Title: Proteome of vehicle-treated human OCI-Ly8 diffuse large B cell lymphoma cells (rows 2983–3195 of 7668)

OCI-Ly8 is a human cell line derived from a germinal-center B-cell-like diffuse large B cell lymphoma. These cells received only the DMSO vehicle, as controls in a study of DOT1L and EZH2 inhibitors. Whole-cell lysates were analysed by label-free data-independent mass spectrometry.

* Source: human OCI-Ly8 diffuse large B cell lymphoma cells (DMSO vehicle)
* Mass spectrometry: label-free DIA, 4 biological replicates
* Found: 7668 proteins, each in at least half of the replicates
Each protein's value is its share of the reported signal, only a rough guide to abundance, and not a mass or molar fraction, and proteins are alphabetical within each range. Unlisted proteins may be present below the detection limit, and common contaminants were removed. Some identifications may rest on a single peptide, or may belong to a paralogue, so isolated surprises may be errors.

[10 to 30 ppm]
gene,protein_name
AAAS,Aladin
AAGAB,Alpha- and gamma-adaptin-binding protein p34
ABCC4,ATP-binding cassette sub-family C member 4
ACAP2,"Arf-GAP with coiled-coil, ANK repeat and PH domain-containing protein 2"
ACOT1,Acyl-coenzyme A thioesterase 1
ADPRS,ADP-ribosylhydrolase ARH3
AGFG1,Arf-GAP domain and FG repeat-containing protein 1
AICDA,Single-stranded DNA cytosine deaminase
AKAP9,A-kinase anchor protein 9
AKT2/AKT1,RAC-beta serine/threonine-protein kinase
ALDH1L2,Mitochondrial 10-formyltetrahydrofolate dehydrogenase
ALDH6A1,"Methylmalonate-semialdehyde/malonate-semialdehyde dehydrogenase [acylating], mitochondrial"
ANKFY1,Rabankyrin-5
ARFGEF1,Brefeldin A-inhibited guanine nucleotide-exchange protein 1
ARID1A,AT-rich interactive domain-containing protein 1A
ARID1B,AT-rich interactive domain-containing protein 1B
ARMCX3,Armadillo repeat-containing X-linked protein 3
ATAD2,ATPase family AAA domain-containing protein 2
ATM,Serine-protein kinase ATM
AUP1,Lipid droplet-regulating VLDL assembly factor AUP1
B3GAT3,Galactosylgalactosylxylosylprotein 3-beta-glucuronosyltransferase 3
BOLA3,BolA-like protein 3
CAAP1,Caspase activity and apoptosis inhibitor 1
CCDC88B,Coiled-coil domain-containing protein 88B
CCNA2,Cyclin-A2
CEP135,Centrosomal protein of 135 kDa
CEP41,Centrosomal protein of 41 kDa
CETN2,Centrin-2
CFL2,Cofilin-2
CGAS,Cyclic GMP-AMP synthase
CIP2A,Protein CIP2A
CLCC1,Chloride channel CLIC-like protein 1
CLCN7,H(+)/Cl(-) exchange transporter 7
CLPP,"ATP-dependent Clp protease proteolytic subunit, mitochondrial"
CMAS,N-acylneuraminate cytidylyltransferase
CNOT11,CCR4-NOT transcription complex subunit 11
CNOT9,CCR4-NOT transcription complex subunit 9
COG5,Conserved oligomeric Golgi complex subunit 5
CPPED1,Serine/threonine-protein phosphatase CPPED1
DCP1A,mRNA-decapping enzyme 1A
DDI2,Protein DDI1 homolog 2
DDX41,Probable ATP-dependent RNA helicase DDX41
DDX49,Probable ATP-dependent RNA helicase DDX49
DHX33,ATP-dependent RNA helicase DHX33
DNMBP,Dynamin-binding protein
DYNLL2,"Dynein light chain 2, cytoplasmic"
EAPP,E2F-associated phosphoprotein
EHMT1,Histone-lysine N-methyltransferase EHMT1
EIF2B4,Translation initiation factor eIF2B subunit delta
ELOVL1,Very long chain fatty acid elongase 1
ELP1,Elongator complex protein 1
EMC8,ER membrane protein complex subunit 8
EPN1/EPN3,Epsin-1
ERGIC3,Endoplasmic reticulum-Golgi intermediate compartment protein 3
EXOC5,Exocyst complex component 5
EXOSC7,Exosome complex component RRP42
EZH2/EZH1,Histone-lysine N-methyltransferase EZH2
F13A1,Coagulation factor XIII A chain
FAHD2A/FAHD2B,"Oxaloacetate tautomerase FAHD2A, mitochondrial"
FAIM,Fas apoptotic inhibitory molecule 1
FAR1,Fatty acyl-CoA reductase 1
FASTKD5,"FAST kinase domain-containing protein 5, mitochondrial"
FBXO9,F-box only protein 9
FIS1,Mitochondrial fission 1 protein
FLYWCH2,FLYWCH family member 2
FUNDC2,FUN14 domain-containing protein 2
GALNT7,N-acetylgalactosaminyltransferase 7
GEMIN6,Gem-associated protein 6
GET4,Golgi to ER traffic protein 4 homolog
GFM2,"Ribosome-releasing factor 2, mitochondrial"
GINS3,DNA replication complex GINS protein PSF3
GMIP,GEM-interacting protein
GPAA1,GPI-anchor transamidase component GPAA1
GPATCH11,G patch domain-containing protein 11
GSK3A,Glycogen synthase kinase-3 alpha
GTF2H3,General transcription factor IIH subunit 3
GTF3C1,General transcription factor 3C polypeptide 1
HAX1,HCLS1-associated protein X-1
HDHD2,Haloacid dehalogenase-like hydrolase domain-containing protein 2
HECTD1,E3 ubiquitin-protein ligase HECTD1
HLA-H,"Putative HLA class I histocompatibility antigen, alpha chain H"
HS2ST1,Heparan sulfate 2-O-sulfotransferase 1
HTATSF1,17S U2 SnRNP complex component HTATSF1
IFITM3/IFITM1/IFITM2,Interferon-induced transmembrane protein 3
IGBP1,Immunoglobulin-binding protein 1
IGF2BP2,Insulin-like growth factor 2 mRNA-binding protein 2
INPP5B,"Type II inositol 1,4,5-trisphosphate 5-phosphatase"
INTS13,Integrator complex subunit 13
INTS7,Integrator complex subunit 7
ISG20,Interferon-stimulated gene 20 kDa protein
ITPR1,"Inositol 1,4,5-trisphosphate-gated calcium channel ITPR1"
KAT7,Histone acetyltransferase KAT7
KCTD10,BTB/POZ domain-containing adapter for CUL3-mediated RhoA degradation protein 3
LMCD1,LIM and cysteine-rich domains protein 1
MARCHF5,E3 ubiquitin-protein ligase MARCHF5
MAVS,Mitochondrial antiviral-signaling protein
MCAT,"Malonyl-CoA-acyl carrier protein transacylase, mitochondrial"
MICAL1,[F-actin]-monooxygenase MICAL1
MICOS10,MICOS complex subunit MIC10
MMGT1,ER membrane protein complex subunit 5
MRPL55,Large ribosomal subunit protein mL55
MRRF,"Ribosome-recycling factor, mitochondrial"
MTMR12,Myotubularin-related protein 12
MTX2,Metaxin-2
MZT2B,Mitotic-spindle organizing protein 2B
NAGK,N-acetyl-D-glucosamine kinase
NAPG,Gamma-soluble NSF attachment protein
NCAPD3,Condensin-2 complex subunit D3
NCOA4,Nuclear receptor coactivator 4
NDFIP2,NEDD4 family-interacting protein 2
NFKBIE,NF-kappa-B inhibitor epsilon
NME7,Nucleoside diphosphate kinase homolog 7
NOCT,Nocturnin
NPLOC4,Nuclear protein localization protein 4 homolog
NSUN5,28S rRNA (cytosine-C(5))-methyltransferase
NUDT15,Nucleotide triphosphate diphosphatase NUDT15
OAS1,2'-5'-oligoadenylate synthase 1
OPTN,Optineurin
ORC6,Origin recognition complex subunit 6
OSBPL11,Oxysterol-binding protein-related protein 11
PAPOLA,Poly(A) polymerase alpha
PARVB,Beta-parvin
PATL1,Protein PAT1 homolog 1
PBRM1,Protein polybromo-1
PCYT1A,Choline-phosphate cytidylyltransferase A
PDK3,"[Pyruvate dehydrogenase (acetyl-transferring)] kinase isozyme 3, mitochondrial"
PDPR,"Pyruvate dehydrogenase phosphatase regulatory subunit, mitochondrial"
PEX5,Peroxisomal targeting signal 1 receptor
PGRMC2,Membrane-associated progesterone receptor component 2
PIH1D1,PIH1 domain-containing protein 1
PKN1,Serine/threonine-protein kinase N1
POGLUT2,Protein O-glucosyltransferase 2
POLA1,DNA polymerase alpha catalytic subunit
POLR3B,DNA-directed RNA polymerase III subunit RPC2
POLR3C,DNA-directed RNA polymerase III subunit RPC3
POP4,Ribonuclease P protein subunit p29
PPIL2,RING-type E3 ubiquitin-protein ligase PPIL2
PPP2R5C,Serine/threonine-protein phosphatase 2A 56 kDa regulatory subunit gamma isoform
PPP4R3B,Serine/threonine-protein phosphatase 4 regulatory subunit 3B
PRAG1,Inactive tyrosine-protein kinase PRAG1
PRKAR1B,cAMP-dependent protein kinase type I-beta regulatory subunit
PRKRA,Interferon-inducible double-stranded RNA-dependent protein kinase activator A
PSMG3,Proteasome assembly chaperone 3
RAB43,Ras-related protein Rab-43
RABGGTB,Geranylgeranyl transferase type-2 subunit beta
RAD23A,UV excision repair protein RAD23 homolog A
RHOT2,Mitochondrial Rho GTPase 2
RNF113A,E3 ubiquitin-protein ligase RNF113A
RNF123,E3 ubiquitin-protein ligase RNF123
RNF181,E3 ubiquitin-protein ligase RNF181
RPRD1A,Regulation of nuclear pre-mRNA domain-containing protein 1A
SAP30,Histone deacetylase complex subunit SAP30
SCAF8,SR-related and CTD-associated factor 8
SCARB1,Scavenger receptor class B member 1
SCLY,Selenocysteine lyase
SEL1L,Protein sel-1 homolog 1
SKA1,SKA complex subunit 1
SLC25A20,Mitochondrial carnitine/acylcarnitine carrier protein
SLC38A2,Sodium-coupled neutral amino acid symporter 2
SMC6,Structural maintenance of chromosomes protein 6
SNAP29,Synaptosomal-associated protein 29
SNTB1,Beta-1-syntrophin
SNX29P2,Putative protein SNX29P2
SP3,Transcription factor Sp3
SPTLC2,Serine palmitoyltransferase 2
SRFBP1,Serum response factor-binding protein 1
STAG1,Cohesin subunit SA-1
STAMBP,STAM-binding protein
STAT6,Signal transducer and activator of transcription 6
STX3,Syntaxin-3
STX8,Syntaxin-8
SUMF2,Inactive C-alpha-formylglycine-generating enzyme 2
SUPV3L1,"ATP-dependent RNA helicase SUPV3L1, mitochondrial"
SUZ12,Polycomb protein SUZ12
TARS2,"Threonine--tRNA ligase, mitochondrial"
TBCD,Tubulin-specific chaperone D
TCF25,Ribosome quality control complex subunit TCF25
TEX264,Testis-expressed protein 264
TFIP11,Tuftelin-interacting protein 11
TIA1,Cytotoxic granule associated RNA binding protein TIA1
TIMM23,Mitochondrial import inner membrane translocase subunit Tim23
TMEM161A,Transmembrane protein 161A
TMEM167A,Protein kish-A
TOE1,Target of EGR1 protein 1
TOMM20,Mitochondrial import receptor subunit TOM20 homolog
TOR3A,Torsin-3A
TRAPPC5,Trafficking protein particle complex subunit 5
TRIM24,Transcription intermediary factor 1-alpha
TRIM5,Tripartite motif-containing protein 5
TRMT5,tRNA (guanine(37)-N(1))-methyltransferase
TSEN2,tRNA-splicing endonuclease subunit Sen2
TSSC4,U5 small nuclear ribonucleoprotein TSSC4
TUT1,Speckle targeted PIP5K1A-regulated poly(A) polymerase
TWF1,Twinfilin-1
UBE4A,Ubiquitin conjugation factor E4 A
UBFD1,Ubiquitin domain-containing protein UBFD1
UFL1,E3 UFM1-protein ligase 1
UNC13D,Protein unc-13 homolog D
URGCP,Up-regulator of cell proliferation
UROD,Uroporphyrinogen decarboxylase
UTP11,Probable U3 small nucleolar RNA-associated protein 11
VARS2,"Valine--tRNA ligase, mitochondrial"
VPS36,Vacuolar protein-sorting-associated protein 36
VPS41,Vacuolar protein sorting-associated protein 41 homolog
VTI1A,Vesicle transport through interaction with t-SNAREs homolog 1A
WARS2,"Tryptophan--tRNA ligase, mitochondrial"
WDR6,tRNA (34-2'-O)-methyltransferase regulator WDR6
XPNPEP3,Xaa-Pro aminopeptidase 3
XPO7,Exportin-7
ZNF608,Zinc finger protein 608
ZNF8,Zinc finger protein 8
ZNF800,Zinc finger protein 800
ZZEF1,Zinc finger ZZ-type and EF-hand domain-containing protein 1